== CYP71B23, Cytochrome P450 71B23 in Arabidopsis thaliana ==

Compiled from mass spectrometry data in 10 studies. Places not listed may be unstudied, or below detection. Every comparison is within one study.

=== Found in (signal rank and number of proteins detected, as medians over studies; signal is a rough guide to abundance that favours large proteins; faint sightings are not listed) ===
- root — #2100 of 6600 (5 studies, 1500 to 4000)

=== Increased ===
- leaves of mature rosette of Arabidopsis thaliana; ciaf1-1 mutant vs wild type Col-0: 1.7× (n=2)
- leaves of 28-day-old Arabidopsis thaliana plants; pNHP1 line vs wild type: 2.5× (n=3)
- leaves of 28-day-old Arabidopsis thaliana plants; pNHP2 line vs wild type: 2.9× (n=3)
- 12-day-old Arabidopsis thaliana seedlings; snap33-1 mutant vs wild type: 8.2× (n=3)
- whole Arabidopsis thaliana plants; var1-1 mutant vs wild type, under cold stress at 12 °C: quantified only in var1 cold (n=3)
- Arabidopsis thaliana plants; nitrogen starvation vs control with nitrogen, in atg8 nine-gene mutant: 1.6× (n=4)